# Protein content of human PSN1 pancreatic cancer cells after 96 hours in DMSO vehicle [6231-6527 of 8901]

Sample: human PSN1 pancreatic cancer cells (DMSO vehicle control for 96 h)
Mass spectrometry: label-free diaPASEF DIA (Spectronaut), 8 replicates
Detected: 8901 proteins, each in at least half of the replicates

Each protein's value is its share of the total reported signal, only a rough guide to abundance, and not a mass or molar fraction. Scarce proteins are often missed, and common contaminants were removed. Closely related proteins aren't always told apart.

NUDT14 (Uridine diphosphate glucose pyrophosphatase NUDT14) [O95848]: 12 ppm; SAP30 (Histone deacetylase complex subunit SAP30) [O75446]: 12 ppm; PRR5 (Proline-rich protein 5) [P85299]: 12 ppm; NLRP1 (NLR family pyrin domain containing 1) [A0A8V8TNG2]: 12 ppm; GLB1L2 (Beta-galactosidase-1-like protein 2) [Q8IW92]: 12 ppm; UQCRH (Cytochrome b-c1 complex subunit 6, mitochondrial) [P07919]: 12 ppm; SDC4 (Syndecan-4) [P31431]: 12 ppm; BRD7 (Bromodomain-containing protein 7) [Q9NPI1]: 12 ppm; IFT70A (Intraflagellar transport protein 70A) [Q86WT1]: 12 ppm; SUMF2 (Inactive C-alpha-formylglycine-generating enzyme 2) [Q8NBJ7]: 12 ppm; DTX3 (Probable E3 ubiquitin-protein ligase DTX3) [Q8N9I9]: 12 ppm; MED31 (Mediator of RNA polymerase II transcription subunit 31) [Q9Y3C7]: 12 ppm; ZNF460 (Zinc finger protein 460) [Q14592]: 12 ppm; WWOX (WW domain-containing oxidoreductase) [Q9NZC7]: 12 ppm; R3HCC1 (R3H and coiled-coil domain-containing protein 1) [Q9Y3T6]: 12 ppm; LZTR1 (Leucine-zipper-like transcriptional regulator 1) [Q8N653]: 12 ppm; ANKRD44 (Serine/threonine-protein phosphatase 6 regulatory ankyrin repeat subunit B) [Q8N8A2]: 12 ppm; SNX11 (Sorting nexin-11) [Q9Y5W9]: 12 ppm; SULF2 (Extracellular sulfatase Sulf-2) [Q8IWU5]: 12 ppm; ASPM (Abnormal spindle-like microcephaly-associated protein) [Q8IZT6]: 12 ppm; GPBP1 (Vasculin) [Q86WP2]: 12 ppm; MTRES1 (Mitochondrial transcription rescue factor 1) [Q9P0P8]: 12 ppm; ZEB1 (Zinc finger E-box-binding homeobox 1) [P37275]: 12 ppm; SIK2 (Serine/threonine-protein kinase SIK2) [Q9H0K1]: 12 ppm; LHFPL2 (LHFPL tetraspan subfamily member 2 protein) [Q6ZUX7]: 12 ppm; TOP3A (DNA topoisomerase 3-alpha) [Q13472]: 12 ppm; MTM1 (Myotubularin) [Q13496]: 12 ppm; PRKAR1B (cAMP-dependent protein kinase type I-beta regulatory subunit) [P31321]: 12 ppm; RAB20 (Ras-related protein Rab-20) [Q9NX57]: 12 ppm.
SLC25A43 (Solute carrier family 25 member 43) [Q8WUT9]: 12 ppm; STRIP2 (Striatin-interacting protein 2) [Q9ULQ0]: 12 ppm; CISD3 (CDGSH iron-sulfur domain-containing protein 3, mitochondrial) [P0C7P0]: 12 ppm; NEURL4 (Neuralized-like protein 4) [Q96JN8]: 12 ppm; FBXL15 (F-box/LRR-repeat protein 15) [Q9H469]: 12 ppm; PAN2 (PAN2-PAN3 deadenylation complex catalytic subunit PAN2) [Q504Q3]: 12 ppm; DLC1 (Rho GTPase-activating protein 7) [Q96QB1]: 12 ppm; WDR20 (WD repeat-containing protein 20) [Q8TBZ3]: 12 ppm; DNAJB4 (DnaJ homolog subfamily B member 4) [Q9UDY4]: 12 ppm; MSANTD2 (Myb/SANT-like DNA-binding domain-containing protein 2) [Q6P1R3]: 12 ppm; AMBRA1 (Activating molecule in BECN1-regulated autophagy protein 1) [Q9C0C7]: 12 ppm; OARD1 (ADP-ribose glycohydrolase OARD1) [Q9Y530]: 12 ppm; BRMS1L (Breast cancer metastasis-suppressor 1-like protein) [Q5PSV4]: 12 ppm; CADM4 (Cell adhesion molecule 4) [Q8NFZ8]: 12 ppm; ATAD2B (ATPase family AAA domain-containing protein 2B) [Q9ULI0]: 12 ppm; TLCD1 (TLC domain-containing protein 1) [Q96CP7]: 12 ppm; PLPP1 (Phospholipid phosphatase 1) [O14494]: 12 ppm; ANKRD40 (Ankyrin repeat domain-containing protein 40) [Q6AI12]: 12 ppm; TTC39C (Tetratricopeptide repeat protein 39C) [Q8N584]: 12 ppm; SIKE1 (Suppressor of IKBKE 1) [Q9BRV8]: 12 ppm; POLK (DNA polymerase kappa) [Q9UBT6]: 12 ppm; SMAP (Small acidic protein) [O00193]: 12 ppm; RSRC2 (Arginine/serine-rich coiled-coil protein 2) [Q7L4I2]: 12 ppm; PLA2G15 (Lysosomal phospholipase A and acyltransferase) [Q8NCC3]: 12 ppm; MBD1 (Methyl-CpG-binding domain protein 1) [Q9UIS9]: 12 ppm; CUL7 (Cullin-7) [Q14999]: 12 ppm; ANKRD13A (Ankyrin repeat domain-containing protein 13A) [Q8IZ07]: 12 ppm; RIOK2 (Serine/threonine-protein kinase RIO2) [Q9BVS4]: 12 ppm; TGFB1I1 (Transforming growth factor beta-1-induced transcript 1 protein) [O43294]: 12 ppm.
ACVR1 (Activin receptor type-1) [Q04771]: 12 ppm; RGS12 (Regulator of G-protein signaling 12) [O14924]: 12 ppm; CNNM3 (Metal transporter CNNM3) [Q8NE01]: 12 ppm; ZBTB21 (Zinc finger and BTB domain-containing protein 21) [Q9ULJ3]: 12 ppm; AMOTL2 (Angiomotin-like protein 2) [Q9Y2J4]: 12 ppm; NAT1 (Arylamine N-acetyltransferase 1) [P18440]: 12 ppm; PDSS1 (All trans-polyprenyl-diphosphate synthase PDSS1) [Q5T2R2]: 12 ppm; FCHSD1 (F-BAR and double SH3 domains protein 1) [Q86WN1]: 12 ppm; CIZ1 (Cip1-interacting zinc finger protein) [Q9ULV3]: 12 ppm; TFDP1 (Transcription factor Dp-1) [Q14186]: 12 ppm; PTCD2 (Pentatricopeptide repeat-containing protein 2, mitochondrial) [Q8WV60]: 12 ppm; AFAP1L2 (Actin filament-associated protein 1-like 2) [Q8N4X5]: 12 ppm; ERCC8 (DNA excision repair protein ERCC-8) [Q13216]: 12 ppm; DENND4C (DENN domain-containing protein 4C) [Q5VZ89]: 12 ppm; CEP41 (Centrosomal protein of 41 kDa) [Q9BYV8]: 12 ppm; TASP1 (Threonine aspartase 1) [Q9H6P5]: 12 ppm; PLEKHO2 (Pleckstrin homology domain-containing family O member 2) [Q8TD55]: 12 ppm; CENATAC (Centrosomal AT-AC splicing factor) [Q86UT8]: 12 ppm; ALKBH8 (tRNA (carboxymethyluridine(34)-5-O)-methyltransferase ALKBH8) [Q96BT7]: 12 ppm; ISG20 (Interferon-stimulated gene 20 kDa protein) [Q96AZ6]: 12 ppm; TCF25 (Ribosome quality control complex subunit TCF25) [Q9BQ70]: 12 ppm; RILPL2 (RILP-like protein 2) [Q969X0]: 12 ppm; PGS1 (CDP-diacylglycerol--glycerol-3-phosphate 3-phosphatidyltransferase, mitochondrial) [Q32NB8]: 12 ppm; CEP63 (Centrosomal protein of 63 kDa) [Q96MT8]: 12 ppm; AIRIM (AFG2-interacting ribosome maturation factor) [Q9NX04]: 12 ppm; OGFOD2 (2-oxoglutarate and iron-dependent oxygenase domain-containing protein 2) [Q6N063]: 12 ppm; LDB1 (LIM domain-binding protein 1) [Q86U70]: 12 ppm; MAF1 (Repressor of RNA polymerase III transcription MAF1 homolog) [E9PSH4]: 12 ppm; RBKS (Ribokinase) [Q9H477]: 12 ppm.
PIBF1 (Progesterone-induced-blocking factor 1) [Q8WXW3]: 12 ppm; KLHL7 (Kelch-like protein 7) [Q8IXQ5]: 12 ppm; LGR4 (Leucine-rich repeat-containing G-protein coupled receptor 4) [Q9BXB1]: 12 ppm; GABARAPL1 (Gamma-aminobutyric acid receptor-associated protein-like 1) [Q9H0R8]: 12 ppm; MAP7D2 (MAP7 domain-containing protein 2) [Q96T17]: 12 ppm; SLC35E4 (Solute carrier family 35 member E4) [Q6ICL7]: 12 ppm; ZBED6 (Zinc finger BED domain-containing protein 6) [P86452]: 12 ppm; SLC29A2 (Equilibrative nucleoside transporter 2) [Q14542]: 12 ppm; APOL3 (Apolipoprotein L3) [O95236]: 12 ppm; STX2 (Syntaxin-2) [P32856]: 12 ppm; ZNF146 (Zinc finger protein OZF) [Q15072]: 12 ppm; FBXO28 (F-box only protein 28) [Q9NVF7]: 12 ppm; APBA3 (Amyloid-beta A4 precursor protein-binding family A member 3) [O96018]: 12 ppm; ABHD17C (Alpha/beta hydrolase domain-containing protein 17C) [Q6PCB6]: 12 ppm; FCGRT (IgG receptor FcRn large subunit p51) [P55899]: 12 ppm; ZFYVE26 (Zinc finger FYVE domain-containing protein 26) [Q68DK2]: 12 ppm; TTYH3 (Protein tweety homolog 3) [Q9C0H2]: 12 ppm; ZKSCAN2 (Zinc finger protein with KRAB and SCAN domains 2) [Q63HK3]: 12 ppm; SOCS6 (Suppressor of cytokine signaling 6) [O14544]: 12 ppm; C1D (Nuclear nucleic acid-binding protein C1D) [Q13901]: 12 ppm; ATP6V1C2 (V-type proton ATPase subunit C 2) [Q8NEY4]: 12 ppm; CDKN1B (Cyclin-dependent kinase inhibitor 1B) [P46527]: 12 ppm; ZHX1 (Zinc fingers and homeoboxes protein 1) [Q9UKY1]: 12 ppm; CDC42EP3 (Cdc42 effector protein 3) [Q9UKI2]: 12 ppm; CINP (Cyclin-dependent kinase 2-interacting protein) [Q9BW66]: 12 ppm; GFOD2 (Glucose-fructose oxidoreductase domain-containing protein 2) [Q3B7J2]: 12 ppm; NECTIN1 (Nectin-1) [Q15223]: 12 ppm; GAREM1 (GRB2-associated and regulator of MAPK protein 1) [Q9H706]: 12 ppm; GABARAP (Gamma-aminobutyric acid receptor-associated protein) [O95166]: 12 ppm.
TECPR2 (Tectonin beta-propeller repeat-containing protein 2) [O15040]: 12 ppm; ADCY7 (Adenylate cyclase type 7) [P51828]: 12 ppm; SMTN (Smoothelin) [P53814]: 12 ppm; TMEM120A (Transmembrane protein 120A) [Q9BXJ8]: 12 ppm; MGRN1 (E3 ubiquitin-protein ligase) [K7EPJ5]: 12 ppm; AP5B1 (AP-5 complex subunit beta-1) [Q2VPB7]: 12 ppm; TUBE1 (Tubulin epsilon chain) [Q9UJT0]: 12 ppm; CDA (Cytidine deaminase) [P32320]: 12 ppm; GGA2 (ADP-ribosylation factor-binding protein GGA2) [Q9UJY4]: 12 ppm; NFKBIB (NF-kappa-B inhibitor beta) [Q15653]: 12 ppm; RABIF (Guanine nucleotide exchange factor MSS4) [P47224]: 12 ppm; TXNDC15 (Thioredoxin domain-containing protein 15) [Q96J42]: 12 ppm; PPP2R5B (Serine/threonine-protein phosphatase 2A 56 kDa regulatory subunit beta isoform) [Q15173]: 12 ppm; DHRS13 (Dehydrogenase/reductase SDR family member 13) [Q6UX07]: 12 ppm; PMS1 (PMS1 protein homolog 1) [P54277]: 12 ppm; SETD2 (Histone-lysine N-methyltransferase SETD2) [Q9BYW2]: 12 ppm; VPS50 (Syndetin) [Q96JG6]: 12 ppm; RECQL4 (ATP-dependent DNA helicase Q4) [O94761]: 12 ppm; PANX1 (Pannexin-1) [Q96RD7]: 12 ppm; C2orf68 (UPF0561 protein C2orf68) [Q2NKX9]: 12 ppm; MED15 (Mediator of RNA polymerase II transcription subunit 15) [Q96RN5]: 12 ppm; BAG1 (BAG family molecular chaperone regulator 1) [Q99933]: 12 ppm; ZNF217 (Zinc finger protein 217) [O75362]: 12 ppm; SOX9 (Transcription factor SOX-9) [P48436]: 12 ppm; ZFYVE27 (Protrudin) [Q5T4F4]: 12 ppm; MFSD9 (Major facilitator superfamily domain-containing protein 9) [Q8NBP5]: 12 ppm; RUNDC1 (RUN domain-containing protein 1) [Q96C34]: 12 ppm; GPAM (Glycerol-3-phosphate acyltransferase 1, mitochondrial) [Q9HCL2]: 12 ppm; TUBGCP6 (Gamma-tubulin complex component 6) [Q96RT7]: 12 ppm.
AMPD3 (AMP deaminase 3) [Q01432]: 12 ppm; TMUB2 (Transmembrane and ubiquitin-like domain-containing protein 2) [Q71RG4]: 12 ppm; CLMN (Calmin) [Q96JQ2]: 12 ppm; DSCC1 (Sister chromatid cohesion protein DCC1) [Q9BVC3]: 12 ppm; ITFG1 (T-cell immunomodulatory protein) [Q8TB96]: 12 ppm; LSM11 (U7 snRNA-associated Sm-like protein LSm11) [P83369]: 12 ppm; PIGB (GPI alpha-1,2-mannosyltransferase 3) [Q92521]: 12 ppm; EXT2 (Exostosin-2) [Q93063]: 12 ppm; DERPC (Decreased expression in renal and prostate cancer protein) [P0CG12]: 12 ppm; SH3D19 (SH3 domain containing 19) [A0A0U1RQE4]: 12 ppm; GNG5 (Guanine nucleotide-binding protein G(I)/G(S)/G(O) subunit gamma-5) [P63218]: 12 ppm; RBM38 (RNA-binding protein 38) [Q9H0Z9]: 12 ppm; DNAJA4 (DnaJ homolog subfamily A member 4) [Q8WW22]: 12 ppm; FBXL12 (F-box/LRR-repeat protein 12) [Q9NXK8]: 12 ppm; SIAH1 (E3 ubiquitin-protein ligase SIAH1) [Q8IUQ4]: 12 ppm; RNF170 (E3 ubiquitin-protein ligase RNF170) [Q96K19]: 11 ppm; TBC1D16 (TBC1 domain family member 16) [Q8TBP0]: 11 ppm; LMBRD1 (Lysosomal cobalamin transport escort protein LMBD1) [Q9NUN5]: 11 ppm; MUTYH (Adenine DNA glycosylase) [Q9UIF7]: 11 ppm; COMMD2 (COMM domain-containing protein 2) [Q86X83]: 11 ppm; CDK11A (Cyclin dependent kinase 11A) [Q5QPR3]: 11 ppm; ARHGEF5 (Rho guanine nucleotide exchange factor 5) [Q12774]: 11 ppm; MMAA (Methylmalonic aciduria type A protein, mitochondrial) [Q8IVH4]: 11 ppm; TRAF4 (TNF receptor-associated factor 4) [Q9BUZ4]: 11 ppm; NKIRAS1 (NF-kappa-B inhibitor-interacting Ras-like protein 1) [Q9NYS0]: 11 ppm; MAFK (Transcription factor MafK) [O60675]: 11 ppm; CHST14 (Carbohydrate sulfotransferase 14) [Q8NCH0]: 11 ppm; CDC37L1 (Hsp90 co-chaperone Cdc37-like 1) [Q7L3B6]: 11 ppm; WDR91 (WD repeat-containing protein 91) [A4D1P6]: 11 ppm.
SUPT20H (Transcription factor SPT20 homolog) [Q8NEM7]: 11 ppm; VPS37A (Vacuolar protein sorting-associated protein 37A) [Q8NEZ2]: 11 ppm; ULK3 (Serine/threonine-protein kinase ULK3) [Q6PHR2]: 11 ppm; NOL12 (Nucleolar protein 12) [Q9UGY1]: 11 ppm; SMAD5 (Mothers against decapentaplegic homolog 5) [Q99717]: 11 ppm; CLASRP (CLK4-associating serine/arginine rich protein) [Q8N2M8]: 11 ppm; FAM177A1 (Protein FAM177A1) [Q8N128]: 11 ppm; C3 (Complement C3) [P01024]: 11 ppm; ESRP1 (Epithelial splicing regulatory protein 1) [Q6NXG1]: 11 ppm; OSBPL1A (Oxysterol-binding protein-related protein 1) [Q9BXW6]: 11 ppm; NFKBIA (NF-kappa-B inhibitor alpha) [P25963]: 11 ppm; ZNF292 (Zinc finger protein 292) [O60281]: 11 ppm; EP400P1 (Putative EP400-like protein) [Q6ZTU2]: 11 ppm; EAPP (E2F-associated phosphoprotein) [Q56P03]: 11 ppm; PRMT7 (Protein arginine N-methyltransferase 7) [Q9NVM4]: 11 ppm; ZNF791 (Zinc finger protein 791) [Q3KP31]: 11 ppm; UBE2T (Ubiquitin-conjugating enzyme E2 T) [Q9NPD8]: 11 ppm; SMG6 (Telomerase-binding protein EST1A) [Q86US8]: 11 ppm; B3GALT5 (Beta-1,3-galactosyltransferase 5) [Q9Y2C3]: 11 ppm; UBE2F (NEDD8-conjugating enzyme UBE2F) [Q969M7]: 11 ppm; PCMTD2 (Protein-L-isoaspartate O-methyltransferase domain-containing protein 2) [Q9NV79]: 11 ppm; CDKN2C (Cyclin-dependent kinase 4 inhibitor C) [P42773]: 11 ppm; RNF220 (E3 ubiquitin-protein ligase RNF220) [Q5VTB9]: 11 ppm; LRP8 (LDL receptor related protein 8) [A0A590UJ57]: 11 ppm; FAM241A (Uncharacterized protein FAM241A) [Q8N8J7]: 11 ppm; SPINT1 (Kunitz-type protease inhibitor 1) [O43278]: 11 ppm; CENPN (Centromere protein N) [Q96H22]: 11 ppm; FRMD4B (FERM domain-containing protein 4B) [Q9Y2L6]: 11 ppm; CRYAB (Alpha-crystallin B chain) [P02511]: 11 ppm.
NOMO1 (BOS complex subunit NOMO1) [Q15155]: 11 ppm; PDCL (Phosducin-like protein) [Q13371]: 11 ppm; ROGDI (Protein rogdi homolog) [Q9GZN7]: 11 ppm; CCDC85C (Coiled-coil domain-containing protein 85C) [A6NKD9]: 11 ppm; ST7 (Suppression of tumorigenicity 7) [H7BXS2]: 11 ppm; SERPINF1 (Pigment epithelium-derived factor) [P36955]: 11 ppm; TRIM11 (E3 ubiquitin-protein ligase TRIM11) [Q96F44]: 11 ppm; APTX (Aprataxin) [Q7Z2E3]: 11 ppm; PLEKHF2 (Pleckstrin homology domain-containing family F member 2) [Q9H8W4]: 11 ppm; UBTD2 (Ubiquitin domain-containing protein 2) [Q8WUN7]: 11 ppm; NCAPD3 (Condensin-2 complex subunit D3) [P42695]: 11 ppm; CFAP410 (Cilia- and flagella-associated protein 410) [O43822]: 11 ppm; DAPK1 (Death-associated protein kinase 1) [P53355]: 11 ppm; AKAP10 (A-kinase anchor protein 10, mitochondrial) [O43572]: 11 ppm; CRY2 (Cryptochrome-2) [Q49AN0]: 11 ppm; ALG6 (Dolichyl pyrophosphate Man9GlcNAc2 alpha-1,3-glucosyltransferase) [Q9Y672]: 11 ppm; TSPAN4 (Tetraspanin-4) [O14817]: 11 ppm; PLPP4 (Phospholipid phosphatase 4) [Q5VZY2]: 11 ppm; IGDCC4 (Immunoglobulin superfamily DCC subclass member 4) [Q8TDY8]: 11 ppm; ABLIM3 (Actin-binding LIM protein 3) [O94929]: 11 ppm; MINDY1 (Ubiquitin carboxyl-terminal hydrolase MINDY-1) [Q8N5J2]: 11 ppm; KLHDC10 (Kelch domain-containing protein 10) [Q6PID8]: 11 ppm; SHB (SH2 domain-containing adapter protein B) [Q15464]: 11 ppm; DLG5 (Disks large homolog 5) [Q8TDM6]: 11 ppm; WRAP73 (WD repeat containing, antisense to TP73) [A0A0A0MRV3]: 11 ppm; AR (Androgen receptor) [P10275]: 11 ppm; NEXN (Nexilin) [Q0ZGT2]: 11 ppm; TONSL (Tonsoku-like protein) [Q96HA7]: 11 ppm; CAPN5 (Calpain-5) [O15484]: 11 ppm.
LRP10 (Low-density lipoprotein receptor-related protein 10) [Q7Z4F1]: 11 ppm; RASA2 (Ras GTPase-activating protein 2) [Q15283]: 11 ppm; SNAP25 (Synaptosomal-associated protein 25) [P60880]: 11 ppm; C2CD2 (C2 domain-containing protein 2) [Q9Y426]: 11 ppm; EFCAB14 (EF-hand calcium-binding domain-containing protein 14) [O75071]: 11 ppm; SEPSECS (O-phosphoseryl-tRNA(Sec) selenium transferase) [Q9HD40]: 11 ppm; ZBTB43 (Zinc finger and BTB domain-containing protein 43) [O43298]: 11 ppm; KMT2B (Histone-lysine N-methyltransferase 2B) [Q9UMN6]: 11 ppm; MNT (Max-binding protein MNT) [Q99583]: 11 ppm; FZD6 (Frizzled-6) [O60353]: 11 ppm; WDR83 (WD repeat domain-containing protein 83) [Q9BRX9]: 11 ppm; ALKBH7 (Alpha-ketoglutarate-dependent dioxygenase alkB homolog 7, mitochondrial) [Q9BT30]: 11 ppm; YAF2 (YY1-associated factor 2) [Q8IY57]: 11 ppm; TNFRSF10A (Tumor necrosis factor receptor superfamily member 10A) [O00220]: 11 ppm; DCP1B (mRNA-decapping enzyme 1B) [Q8IZD4]: 11 ppm; E2F6 (Transcription factor E2F6) [O75461]: 11 ppm; MT-CO3 (Cytochrome c oxidase subunit 3) [P00414]: 11 ppm; SPC25 (Kinetochore protein Spc25) [Q9HBM1]: 11 ppm; DHFR (Dihydrofolate reductase) [P00374]: 11 ppm; UPRT (Uracil phosphoribosyltransferase homolog) [Q96BW1]: 11 ppm; ZNF511 (Zinc finger protein 511) [Q8NB15]: 11 ppm; KLHL26 (Kelch-like protein 26) [Q53HC5]: 11 ppm; PIAS1 (E3 SUMO-protein ligase PIAS1) [O75925]: 11 ppm; CCNE1 (G1/S-specific cyclin-E1) [P24864]: 11 ppm; ACTMAP (Actin maturation protease) [Q5BKX5]: 11 ppm; SREK1IP1 (Protein SREK1IP1) [Q8N9Q2]: 11 ppm; DNAJC16 (DnaJ homolog subfamily C member 16) [Q9Y2G8]: 11 ppm; PHKA2 (Phosphorylase b kinase regulatory subunit alpha, liver isoform) [P46019]: 11 ppm; CNTNAP3B (Contactin-associated protein-like 3B) [Q96NU0]: 11 ppm.
OXR1 (Oxidation resistance protein 1) [Q8N573]: 11 ppm; ASB9 (Ankyrin repeat and SOCS box protein 9) [Q96DX5]: 11 ppm; ST6GALNAC4 (Alpha-N-acetyl-neuraminyl-2,3-beta-galactosyl-1,3-N-acetyl-galactosaminide alpha-2,6-sialyltransferase) [Q9H4F1]: 11 ppm; ZNF768 (Zinc finger protein 768) [Q9H5H4]: 11 ppm; UBR3 (E3 ubiquitin-protein ligase UBR3) [Q6ZT12]: 11 ppm; WDR81 (WD repeat-containing protein 81) [Q562E7]: 11 ppm; ERF (ETS domain-containing transcription factor ERF) [P50548]: 11 ppm; TANGO2 (Transport and Golgi organization protein 2 homolog) [Q6ICL3]: 11 ppm; FAM234A (Protein FAM234A) [Q9H0X4]: 11 ppm; NAA16 (N-alpha-acetyltransferase 16, NatA auxiliary subunit) [Q6N069]: 11 ppm; AP5Z1 (AP-5 complex subunit zeta-1) [O43299]: 11 ppm; FBXO17 (F-box only protein 17) [Q96EF6]: 11 ppm; C1orf50 (Uncharacterized protein C1orf50) [Q9BV19]: 11 ppm; PTAR1 (Protein prenyltransferase alpha subunit repeat-containing protein 1) [Q7Z6K3]: 11 ppm; SIRT6 (NAD-dependent protein deacylase sirtuin-6) [Q8N6T7]: 11 ppm; VAMP4 (Vesicle-associated membrane protein 4) [O75379]: 11 ppm; MAGI3 (Membrane-associated guanylate kinase, WW and PDZ domain-containing protein 3) [Q5TCQ9]: 11 ppm; TMEM68 (DGAT1/2-independent enzyme synthesizing storage lipids) [Q96MH6]: 11 ppm; EPB41L4B (Band 4.1-like protein 4B) [Q9H329]: 11 ppm; MED6 (Mediator of RNA polymerase II transcription subunit 6) [O75586]: 11 ppm; BLOC1S4 (Biogenesis of lysosome-related organelles complex 1 subunit 4) [Q9NUP1]: 11 ppm; BSCL2 (Seipin) [Q96G97]: 11 ppm; REPS2 (RalBP1-associated Eps domain-containing protein 2) [Q8NFH8]: 11 ppm; NOCT (Nocturnin) [Q9UK39]: 11 ppm; NCBP2AS2 (Protein NCBP2AS2) [Q69YL0]: 11 ppm; MAP3K3 (Mitogen-activated protein kinase kinase kinase 3) [Q99759]: 11 ppm; IQSEC2 (IQ motif and SEC7 domain-containing protein 2) [Q5JU85]: 11 ppm; EEIG1 (Early estrogen-induced gene 1 protein) [Q5T9C2]: 11 ppm; RBM45 (RNA-binding protein 45) [Q8IUH3]: 11 ppm.
PLSCR3 (Phospholipid scramblase 3) [Q9NRY6]: 11 ppm; SGF29 (SAGA-associated factor 29) [Q96ES7]: 11 ppm; TBC1D1 (TBC1 domain family member 1) [Q86TI0]: 11 ppm; TSPYL2 (Testis-specific Y-encoded-like protein 2) [Q9H2G4]: 11 ppm; GGNBP2 (Gametogenetin-binding protein 2) [Q9H3C7]: 11 ppm; GPRC5C (G-protein coupled receptor family C group 5 member C) [Q9NQ84]: 11 ppm; SIRT7 (NAD-dependent protein deacetylase sirtuin-7) [Q9NRC8]: 11 ppm.